Protein abundance in wild-type Saccharomyces cerevisiae BY4741 grown in glucose medium at 25°C (1 to 340 of 1362)

Wild-type laboratory baker's yeast (strain BY4741) was grown exponentially in rich glucose medium (YPD) at 25°C and its whole-cell proteome was measured. It serves as the reference state for experiments on the translation factor eIF5A, which helps ribosomes get past polyproline and similar hard-to-translate motifs.

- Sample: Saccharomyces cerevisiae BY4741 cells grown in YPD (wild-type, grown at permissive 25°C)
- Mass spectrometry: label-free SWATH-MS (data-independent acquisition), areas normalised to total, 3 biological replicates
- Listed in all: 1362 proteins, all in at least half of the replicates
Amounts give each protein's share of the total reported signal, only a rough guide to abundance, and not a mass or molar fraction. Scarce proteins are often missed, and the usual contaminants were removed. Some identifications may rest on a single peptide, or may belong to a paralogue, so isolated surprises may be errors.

rank	gene_name	accession	protein	share (%)
1	PGK1	P00560	Phosphoglycerate kinase	8.3
2	PDC1	P06169	Pyruvate decarboxylase isozyme 1	3.8
3	CDC19	P00549	Pyruvate kinase 1	3.6
4	TPI1	P00942	Triosephosphate isomerase	2
5	TEF1	P02994	Elongation factor 1-alpha	2
6	FBA1	P14540	Fructose-bisphosphate aldolase	1.5
7	GPM1	P00950	Phosphoglycerate mutase 1	1.4
8	ENO2	P00925	Enolase 2	1.4
9	EFT1	P32324	Elongation factor 2	1.3
10	TIF1	P10081	ATP-dependent RNA helicase eIF4A	1.2
11	RPP0	P05317	Large ribosomal subunit protein uL10	1.1
12	RPS18B	P0CX56	Small ribosomal subunit protein uS13B	1.1
13	RPS4B	P0CX36	Small ribosomal subunit protein eS4B	1
14	PMA1	P05030	Plasma membrane ATPase 1	1
15	AHP1	P38013	Peroxiredoxin AHP1	1
16	PGI1	P12709	Glucose-6-phosphate isomerase	0.94
17	RPS3	P05750	Small ribosomal subunit protein uS3	0.93
18	RPS13	P05756	Small ribosomal subunit protein uS15	0.89
19	RPL27A	P0C2H6	Large ribosomal subunit protein eL27A	0.86
20	YEF3	P16521	Elongation factor 3A	0.82
21	ILV5	P06168	Ketol-acid reductoisomerase, mitochondrial	0.75
22	TMA19	P35691	Translationally-controlled tumor protein homolog	0.75
23	ASC1	P38011	Small ribosomal subunit protein RACK1	0.75
24	HXK2	P04807	Hexokinase-2	0.74
25	RPL20B	P0CX24	Large ribosomal subunit protein eL20B	0.69
26	TDH3	P00359	Glyceraldehyde-3-phosphate dehydrogenase 3	0.68
27	PSA1	P41940	Mannose-1-phosphate guanyltransferase	0.67
28	TEF4	P36008	Elongation factor 1-gamma 2	0.66
29	RPS16B	P0CX52	Small ribosomal subunit protein uS9B	0.66
30	RPS5	P26783	Small ribosomal subunit protein uS7	0.64
31	GSP1	P32835	GTP-binding nuclear protein GSP1/CNR1	0.62
32	RPL5	P26321	Large ribosomal subunit protein uL18	0.61
33	SSA2	P10592	Heat shock protein SSA2	0.6
34	RPL10	P41805	Large ribosomal subunit protein uL16	0.6
35	ALD6	P54115	Magnesium-activated aldehyde dehydrogenase, cytosolic	0.6
36	RPL14A	P36105	Large ribosomal subunit protein eL14A	0.58
37	TSA1	P34760	Peroxiredoxin TSA1	0.56
38	SAH1	P39954	Adenosylhomocysteinase	0.54
39	RPS24B	P0CX32	Small ribosomal subunit protein eS24B	0.53
40	RPS17B	P14127	Small ribosomal subunit protein eS17B	0.52
41	RPL3	P14126	Large ribosomal subunit protein uL3	0.51
42	RPL12B	P0CX54	Large ribosomal subunit protein uL11B	0.51
43	RPL28	P02406	Large ribosomal subunit protein uL15	0.5
44	RPL18B	P0CX50	Large ribosomal subunit protein eL18B	0.49
45	RPS8B	P0CX40	Small ribosomal subunit protein eS8B	0.48
46	RPS14B	P39516	Small ribosomal subunit protein uS11B	0.48
47	RPS11B	P0CX48	Small ribosomal subunit protein uS17B	0.45
48	RPS7A	P26786	Small ribosomal subunit protein eS7A	0.43
49	TKL1	P23254	Transketolase 1	0.41
50	IPP1	P00817	Inorganic pyrophosphatase	0.41
51	OYE2	Q03558	NADPH dehydrogenase 2	0.41
52	YHB1	P39676	Flavohemoprotein	0.4
53	RPS6B	P0CX38	Small ribosomal subunit protein eS6B	0.39
54	FAS1	P07149	Fatty acid synthase subunit beta	0.39
55	GND1	P38720	6-phosphogluconate dehydrogenase, decarboxylating 1	0.39
56	RPL15A	P05748	Large ribosomal subunit protein eL15A	0.38
57	RPL30	P14120	Large ribosomal subunit protein eL30	0.38
58	COF1	Q03048	Cofilin	0.38
59	PFK1	P16861	ATP-dependent 6-phosphofructokinase subunit alpha	0.37
60	ADH1	P00330	Alcohol dehydrogenase 1	0.37
61	RPS15	Q01855	Small ribosomal subunit protein uS19	0.34
62	SSC1	P0CS90	Import motor subunit, mitochondrial	0.34
63	YDR341C	Q05506	Arginine--tRNA ligase, cytoplasmic	0.34
64	SEC53	P07283	Phosphomannomutase	0.33
65	RPL23B	P0CX42	Large ribosomal subunit protein uL14B	0.33
66	PDC5	P16467	Pyruvate decarboxylase isozyme 2	0.33
67	RPS31	P05759	Ubiquitin-ribosomal protein eS31 fusion protein	0.32
68	RPS12	P48589	Small ribosomal subunit protein eS12	0.31
69	RPS20	P38701	Small ribosomal subunit protein uS10	0.3
70	RPS1B	P23248	Small ribosomal subunit protein eS1B	0.29
71	KRS1	P15180	Lysine--tRNA ligase, cytoplasmic	0.29
72	GUS1	P46655	Glutamate--tRNA ligase, cytoplasmic	0.29
73	SSE1	P32589	Heat shock protein homolog SSE1	0.29
74	URA2	P07259	Multifunctional protein URA2	0.28
75	THR4	P16120	Threonine synthase	0.28
76	VMA1	P17255	V-type proton ATPase catalytic subunit A	0.28
77	GPP1	P41277	Glycerol-1-phosphate phosphohydrolase 1	0.28
78	ILS1	P09436	Isoleucine--tRNA ligase, cytoplasmic	0.28
79	RPL2B	P0CX46	Large ribosomal subunit protein uL2B	0.28
80	GUA1	P38625	GMP synthase [glutamine-hydrolyzing]	0.27
81	THS1	P04801	Threonine--tRNA ligase, cytoplasmic	0.27
82	RPS27B	P38711	Small ribosomal subunit protein eS27B	0.26
83	CDC48	P25694	Cell division control protein 48	0.26
84	FAS2	P19097	Fatty acid synthase subunit alpha	0.25
85	CYS4	P32582	Cystathionine beta-synthase	0.25
86	SSZ1	P38788	Ribosome-associated complex subunit SSZ1	0.25
87	ALA1	P40825	Alanine--tRNA ligase, mitochondrial	0.25
88	VMA2	P16140	V-type proton ATPase subunit B	0.25
89	PFK2	P16862	ATP-dependent 6-phosphofructokinase subunit beta	0.25
90	HOM6	P31116	Homoserine dehydrogenase	0.25
91	RNR4	P49723	Ribonucleoside-diphosphate reductase small chain 2	0.25
92	EFB1	P32471	Elongation factor 1-beta	0.25
93	RPL19B	P0CX83	Large ribosomal subunit protein eL19	0.24
94	RPL35B	P0CX85	Large ribosomal subunit protein uL29B	0.24
95	HSP60	P19882	Heat shock protein 60, mitochondrial	0.23
96	PAB1	P04147	Polyadenylate-binding protein, cytoplasmic and nuclear	0.23
97	MET6	P05694	5-methyltetrahydropteroyltriglutamate--homocysteine methyltransferase	0.23
98	GDH1	P07262	NADP-specific glutamate dehydrogenase 1	0.23
99	RPS19B	P07281	Small ribosomal subunit protein eS19B	0.23
100	CYS3	P31373	Cystathionine gamma-lyase	0.22
101	VAS1	P07806	Valine--tRNA ligase, mitochondrial	0.22
102	CDC60	P26637	Leucine--tRNA ligase, cytoplasmic	0.22
103	RPL6A	Q02326	Large ribosomal subunit protein eL6A	0.22
104	RPL16A	P26784	Large ribosomal subunit protein uL13A	0.22
105	RPS23A	Q6YIA3	Small ribosomal subunit protein uS12	0.21
106	RPL34A	P87262	Large ribosomal subunit protein eL34A	0.21
107	DPS1	P04802	Aspartate--tRNA ligase, cytoplasmic	0.21
108	HYP2	P23301	Eukaryotic translation initiation factor 5A-1	0.2
109	DED1	P06634	ATP-dependent RNA helicase DED1	0.2
110	SAR1	P20606	Small COPII coat GTPase SAR1	0.2
111	RPL16B	P26785	Large ribosomal subunit protein uL13B	0.2
112	RPL32	P38061	Large ribosomal subunit protein eL32	0.2
113	SSB2	P40150	Ribosome-associated molecular chaperone SSB2	0.19
114	SCP160	P06105	Protein SCP160	0.19
115	POR1	P04840	Non-selective voltage-gated ion channel 1	0.19
116	RPL6B	P05739	Large ribosomal subunit protein eL6B	0.19
117	ACC1	Q00955	Acetyl-CoA carboxylase	0.19
118	SES1	P07284	Serine--tRNA ligase, cytoplasmic	0.18
119	RPS28A	Q3E7X9	Small ribosomal subunit protein eS28A	0.18
120	ERG13	P54839	Hydroxymethylglutaryl-CoA synthase	0.18
121	ADO1	P47143	Adenosine kinase	0.18
122	GRS1	P38088	Glycine--tRNA ligase 1, mitochondrial	0.18
123	ERG10	P41338	Acetyl-CoA acetyltransferase	0.18
124	ATP1	P07251	ATP synthase subunit alpha, mitochondrial	0.17
125	ACS2	P52910	Acetyl-coenzyme A synthetase 2	0.17
126	PIL1	P53252	Sphingolipid long chain base-responsive protein PIL1	0.17
127	TDH2	P00358	Glyceraldehyde-3-phosphate dehydrogenase 2	0.17
128	RTN1	Q04947	Reticulon-like protein 1	0.16
129	RPS22B	Q3E7Y3	Small ribosomal subunit protein uS8B	0.16
130	TAL1	P15019	Transaldolase	0.16
131	ERG20	P08524	Farnesyl pyrophosphate synthase	0.16
132	ENO1	P00924	Enolase 1	0.16
133	RPL25	P04456	Large ribosomal subunit protein uL23	0.16
134	ADK1	P07170	Adenylate kinase	0.16
135	RPS25A	Q3E792	Small ribosomal subunit protein eS25A	0.16
136	LEU1	P07264	3-isopropylmalate dehydratase	0.15
137	ATP2	P00830	ATP synthase subunit beta, mitochondrial	0.15
138	RPS2	P25443	Small ribosomal subunit protein uS5	0.15
139	FUR1	P18562	Uracil phosphoribosyltransferase	0.15
140	RPL8B	P29453	Large ribosomal subunit protein eL8B	0.15
141	GCD11	P32481	Eukaryotic translation initiation factor 2 subunit gamma	0.15
142	ACO1	P19414	Aconitate hydratase, mitochondrial	0.15
143	URA5	P13298	Orotate phosphoribosyltransferase 1	0.15
144	SUB2	Q07478	ATP-dependent RNA helicase SUB2	0.14
145	HHF1	P02309	Histone H4	0.14
146	YDL124W	Q07551	NADPH-dependent alpha-keto amide reductase	0.14
147	HOM2	P13663	Aspartate-semialdehyde dehydrogenase	0.14
148	STI1	P15705	Heat shock protein STI1	0.14
149	ARO8	P53090	Aromatic/aminoadipate aminotransferase 1	0.14
150	BAT1	P38891	Branched-chain-amino-acid aminotransferase, mitochondrial	0.14
151	SUP45	P12385	Eukaryotic peptide chain release factor subunit 1	0.13
152	KAP123	P40069	Importin subunit beta-4	0.13
153	PDR5	P33302	Pleiotropic ABC efflux transporter of multiple drugs	0.13
154	HSC82	P15108	ATP-dependent molecular chaperone HSC82	0.13
155	RPL38	P49167	Large ribosomal subunit protein eL38	0.13
156	CLU1	Q03690	Clustered mitochondria protein 1	0.13
157	SPE3	Q12074	Spermidine synthase SPE3	0.13
158	STM1	P39015	Suppressor protein STM1	0.13
159	SSA1	P10591	Heat shock protein SSA1	0.13
160	MMF1	P40185	Protein MMF1, mitochondrial	0.13
161	RPL11B	Q3E757	Large ribosomal subunit protein uL5B	0.12
162	SHM2	P37291	Serine hydroxymethyltransferase, cytosolic	0.12
163	SEC14	P24280	SEC14 cytosolic factor	0.12
164	FRS1	P15624	Phenylalanine--tRNA ligase beta subunit	0.12
165	GCN1	P33892	eIF-2-alpha kinase activator GCN1	0.12
166	PET9	P18239	ADP,ATP carrier protein 2	0.12
167	PMI40	P29952	Mannose-6-phosphate isomerase	0.12
168	RPS7B	P48164	Small ribosomal subunit protein eS7B	0.12
169	OLA1	P38219	Obg-like ATPase 1	0.12
170	CCT8	P47079	T-complex protein 1 subunit theta	0.12
171	DED81	P38707	Asparagine--tRNA ligase, cytoplasmic	0.12
172	ARO4	P32449	Phospho-2-dehydro-3-deoxyheptonate aldolase, tyrosine-inhibited	0.12
173	ASN2	P49090	Asparagine synthetase [glutamine-hydrolyzing] 2	0.11
174	KAR2	P16474	Endoplasmic reticulum chaperone BiP	0.11
175	PDI1	P17967	Protein disulfide-isomerase	0.11
176	VPS1	P21576	Vacuolar protein sorting-associated protein 1	0.11
177	UBA1	P22515	Ubiquitin-activating enzyme E1 1	0.11
178	YHR020W	P38708	Putative proline--tRNA ligase YHR020W	0.11
179	ASN1	P49089	Asparagine synthetase [glutamine-hydrolyzing] 1	0.11
180	PDB1	P32473	Pyruvate dehydrogenase E1 component subunit beta, mitochondrial	0.11
181	FKS1	P38631	1,3-beta-glucan synthase component FKS1	0.1
182	UGP1	P32861	UTP--glucose-1-phosphate uridylyltransferase	0.1
183	ADE57	P07244	Bifunctional purine biosynthetic protein ADE5,7	0.1
184	TRR1	P29509	Thioredoxin reductase 1	0.1
185	CHC1	P22137	Clathrin heavy chain	0.098
186	GAS1	P22146	1,3-beta-glucanosyltransferase GAS1	0.098
187	VMA4	P22203	V-type proton ATPase subunit E	0.098
188	PAA1	Q12447	Polyamine N-acetyltransferase 1	0.097
189	SEC27	P41811	Coatomer subunit beta'	0.097
190	SOD1	P00445	Superoxide dismutase [Cu-Zn]	0.095
191	RNA1	P11745	Ran GTPase-activating protein 1	0.095
192	ERG6	P25087	Sterol 24-C-methyltransferase ERG6	0.093
193	GLN4	P13188	Glutamine--tRNA ligase	0.09
194	ADE6	P38972	Phosphoribosylformylglycinamidine synthase	0.089
195	HSP104	P31539	Heat shock protein 104	0.089
196	VPH1	P32563	V-type proton ATPase subunit a, vacuolar isoform	0.089
197	NEW1	Q08972	[NU+] prion formation protein 1	0.088
198	PYP1	P53981	Polyol phosphate phosphatase PYP1	0.088
199	RPG1	P38249	Eukaryotic translation initiation factor 3 subunit A	0.087
200	GLY1	P37303	Low specificity L-threonine aldolase	0.087
201	LSP1	Q12230	Sphingolipid long chain base-responsive protein LSP1	0.086
202	ILV3	P39522	Dihydroxy-acid dehydratase, mitochondrial	0.086
203	PEP4	P07267	Saccharopepsin	0.086
204	ARB1	P40024	ABC transporter ATP-binding protein ARB1	0.085
205	RPL1B	P0CX44	Large ribosomal subunit protein uL1B	0.084
206	SPF1	P39986	Endoplasmic reticulum transmembrane helix translocase	0.084
207	KES1	P35844	Oxysterol-binding protein homolog 4	0.084
208	COP1	P53622	Coatomer subunit alpha	0.081
209	YNL134C	P53912	Uncharacterized protein YNL134C	0.08
210	AAP1	P37898	Alanine/arginine aminopeptidase	0.08
211	MES1	P00958	Methionine--tRNA ligase, cytoplasmic	0.08
212	TRP5	P00931	Tryptophan synthase	0.08
213	IMD3	P50095	Inosine-5'-monophosphate dehydrogenase 3	0.079
214	SEC23	P15303	Protein transport protein SEC23	0.079
215	FRD1	P32614	Fumarate reductase 1	0.078
216	ZUO1	P32527	Zuotin	0.077
217	YKT6	P36015	Synaptobrevin homolog YKT6	0.076
218	NTF2	P33331	Nuclear transport factor 2	0.075
219	ADE3	P07245	C-1-tetrahydrofolate synthase, cytoplasmic	0.075
220	AAT2	P23542	Aspartate aminotransferase, cytoplasmic	0.075
221	RPS30B	P0CX34	Small ribosomal subunit protein eS30B	0.074
222	GLK1	P17709	Glucokinase-1	0.073
223	SUI3	P09064	Eukaryotic translation initiation factor 2 subunit beta	0.073
224	VMA5	P31412	V-type proton ATPase subunit C	0.073
225	IDH2	P28241	Isocitrate dehydrogenase [NAD] subunit 2, mitochondrial	0.072
226	DYS1	P38791	Deoxyhypusine synthase	0.072
227	RNR2	P09938	Ribonucleoside-diphosphate reductase small chain 1	0.072
228	PRT1	P06103	Eukaryotic translation initiation factor 3 subunit B	0.072
229	WTM1	Q12363	Transcriptional modulator WTM1	0.071
230	SAC6	P32599	Fimbrin	0.071
231	BFR1	P38934	Nuclear segregation protein BFR1	0.07
232	ADH6	Q04894	NADP-dependent alcohol dehydrogenase 6	0.07
233	HTS1	P07263	Histidine--tRNA ligase, mitochondrial	0.07
234	PDA1	P16387	Pyruvate dehydrogenase E1 component subunit alpha, mitochondrial	0.069
235	RRP5	Q05022	rRNA biogenesis protein RRP5	0.069
236	SUI2	P20459	Eukaryotic translation initiation factor 2 subunit alpha	0.068
237	YMR099C	Q03161	Glucose-6-phosphate 1-epimerase	0.068
238	APE2	P32454	Aminopeptidase 2, mitochondrial	0.067
239	RQC2	Q12532	Ribosome quality control complex subunit 2	0.067
240	LIA1	P47120	Deoxyhypusine hydroxylase	0.067
241	TUB2	P02557	Tubulin beta chain	0.066
242	ARC1	P46672	tRNA-aminoacylation cofactor ARC1	0.065
243	ACT1	P60011	Actin	0.065
244	HRI1	Q05905	Protein HRI1	0.065
245	NCP1	P16603	NADPH--cytochrome P450 reductase	0.064
246	CAR2	P07991	Ornithine aminotransferase	0.064
247	ADE1	P27616	Phosphoribosylaminoimidazole-succinocarboxamide synthase	0.063
248	RPP2A	P05319	Large ribosomal subunit protein P2A	0.062
249	YDJ1	P25491	Mitochondrial protein import protein MAS5	0.062
250	DUG1	P43616	Cys-Gly metallodipeptidase DUG1	0.061
251	SSS1	P35179	Protein transport protein SSS1	0.061
252	SER1	P33330	Phosphoserine aminotransferase	0.06
253	MRH1	Q12117	Protein MRH1	0.06
254	YPT1	P01123	GTP-binding protein YPT1	0.06
255	IDP1	P21954	Isocitrate dehydrogenase [NADP], mitochondrial	0.06
256	FUN12	P39730	Eukaryotic translation initiation factor 5B	0.06
257	ERG11	P10614	Lanosterol 14-alpha demethylase CYP51	0.06
258	YNK1	P36010	Nucleoside diphosphate kinase	0.058
259	GUK1	P15454	Guanylate kinase	0.058
260	CPR1	P14832	Peptidyl-prolyl cis-trans isomerase	0.058
261	HXK1	P04806	Hexokinase-1	0.058
262	CCT2	P39076	T-complex protein 1 subunit beta	0.058
263	RPL43B	P0CX26	Large ribosomal subunit protein eL43B	0.058
264	VMA6	P32366	V-type proton ATPase subunit d	0.058
265	FRS2	P15625	Phenylalanine--tRNA ligase alpha subunit	0.058
266	NIP1	P32497	Eukaryotic translation initiation factor 3 subunit C	0.057
267	YPL225W	Q08971	Protein PBDC1 homolog	0.056
268	RPL17B	P46990	Large ribosomal subunit protein uL22B	0.056
269	CDC33	P07260	Eukaryotic translation initiation factor 4E	0.056
270	TIF4631	P39935	Eukaryotic initiation factor 4F subunit p150	0.055
271	DBP2	P24783	ATP-dependent RNA helicase DBP2	0.055
272	URA7	P28274	CTP synthase 1	0.055
273	SEC21	P32074	Coatomer subunit gamma	0.055
274	GPD1	Q6J5J3	Glycerol-3-phosphate dehydrogenase [NAD(+)] 1	0.055
275	GFA1	P14742	Glutamine--fructose-6-phosphate aminotransferase [isomerizing]	0.054
276	RPA190	P10964	DNA-directed RNA polymerase I subunit RPA190	0.054
277	ELO1	P39540	Fatty acid elongase 1	0.054
278	LEU4	P06208	2-isopropylmalate synthase	0.054
279	GVP36	P40531	Protein GVP36	0.053
280	TPS1	Q00764	Alpha,alpha-trehalose-phosphate synthase [UDP-forming] 56 kDa subunit	0.053
281	CCT7	P42943	T-complex protein 1 subunit eta	0.053
282	XRN1	P22147	5'-3' exoribonuclease 1	0.053
283	YMR226C	Q05016	NADP-dependent 3-hydroxy acid dehydrogenase	0.053
284	SNQ2	P32568	Protein SNQ2	0.053
285	CCT3	P39077	T-complex protein 1 subunit gamma	0.053
286	SPT16	P32558	FACT complex subunit SPT16	0.052
287	APE3	P37302	Aminopeptidase Y	0.052
288	GLT1	Q12680	Glutamate synthase [NADH]	0.051
289	MIR1	P23641	Mitochondrial phosphate carrier protein	0.051
290	PRO3	P32263	Pyrroline-5-carboxylate reductase	0.051
291	NOG1	Q02892	Nucleolar GTP-binding protein 1	0.051
292	BMH1	P29311	Protein BMH1	0.05
293	NCL1	P38205	Multisite-specific tRNA:(cytosine-C(5))-methyltransferase	0.049
294	PRO2	P54885	Gamma-glutamyl phosphate reductase	0.049
295	LAT1	P12695	Dihydrolipoyllysine-residue acetyltransferase component of pyruvate dehydrogenase complex, mitochondrial	0.049
296	RPN2	P32565	26S proteasome regulatory subunit RPN2	0.049
297	LYS9	P38999	Saccharopine dehydrogenase [NADP(+), L-glutamate-forming]	0.049
298	GLN1	P32288	Glutamine synthetase	0.049
299	GLC7	P32598	Serine/threonine-protein phosphatase PP1-2	0.048
300	SUI1	P32911	Eukaryotic translation initiation factor eIF-1	0.048
301	RPN1	P38764	26S proteasome regulatory subunit RPN1	0.047
302	DPM1	P14020	Dolichol-phosphate mannosyltransferase	0.047
303	ADH3	P07246	Alcohol dehydrogenase 3, mitochondrial	0.047
304	ECM33	P38248	Cell wall protein ECM33	0.047
305	ZWF1	P11412	Glucose-6-phosphate 1-dehydrogenase	0.047
306	GLR1	P41921	Glutathione reductase	0.047
307	BAT2	P47176	Branched-chain-amino-acid aminotransferase, cytosolic	0.047
308	RLI1	Q03195	Translation initiation factor RLI1	0.047
309	ARF1	P11076	ADP-ribosylation factor 1	0.047
310	PUP2	P32379	Proteasome subunit alpha type-5	0.046
311	RHO1	P06780	GTP-binding protein RHO1	0.046
312	RPO21	P04050	DNA-directed RNA polymerase II subunit RPB1	0.046
313	CPA2	P03965	Carbamoyl phosphate synthase arginine-specific large chain	0.045
314	ILV2	P07342	Acetolactate synthase catalytic subunit, mitochondrial	0.045
315	PST2	Q12335	Protoplast secreted protein 2	0.045
316	YER156C	P40093	MYG1 protein YER156C	0.045
317	CAM1	P29547	Elongation factor 1-gamma 1	0.044
318	SHM1	P37292	Serine hydroxymethyltransferase, mitochondrial	0.044
319	SEC24	P40482	Protein transport protein SEC24	0.044
320	APT1	P49435	Adenine phosphoribosyltransferase 1	0.044
321	CHO2	P05374	Phosphatidylethanolamine N-methyltransferase	0.044
322	DAK1	P54838	Dihydroxyacetone kinase 1	0.044
323	EGD2	P38879	Nascent polypeptide-associated complex subunit alpha	0.044
324	TUF1	P02992	Elongation factor Tu, mitochondrial	0.043
325	ZPR1	P53303	Zinc finger chaperone ZPR1	0.043
326	MVD1	P32377	Diphosphomevalonate decarboxylase	0.043
327	SAC1	P32368	Phosphatidylinositol-3-phosphatase SAC1	0.042
328	TIF3	P34167	Eukaryotic translation initiation factor 4B	0.042
329	RPL33A	P05744	Large ribosomal subunit protein eL33A	0.042
330	TIF5	P38431	Eukaryotic translation initiation factor 5	0.042
331	CCT6	P39079	T-complex protein 1 subunit zeta	0.042
332	SHB17	P36136	Sedoheptulose 1,7-bisphosphatase	0.042
333	RPL21A	Q02753	Large ribosomal subunit protein eL21A	0.042
334	TYS1	P36421	Tyrosine--tRNA ligase, cytoplasmic	0.042
335	IKI3	Q06706	Elongator complex protein 1	0.042
336	ARL1	P38116	ADP-ribosylation factor-like protein 1	0.041
337	ERG9	P29704	Squalene synthase ERG9	0.041
338	PNC1	P53184	Nicotinamidase	0.041
339	ARO1	P08566	Pentafunctional AROM polypeptide	0.041
340	SGT2	Q12118	Small glutamine-rich tetratricopeptide repeat-containing protein 2	0.041

Glycolytic and fermentative enzymes such as phosphoglycerate kinase, pyruvate decarboxylase, pyruvate kinase and triosephosphate isomerase lead the list, together with translation elongation factors and many ribosomal proteins. This pattern is what you would expect from yeast fermenting glucose during rapid growth.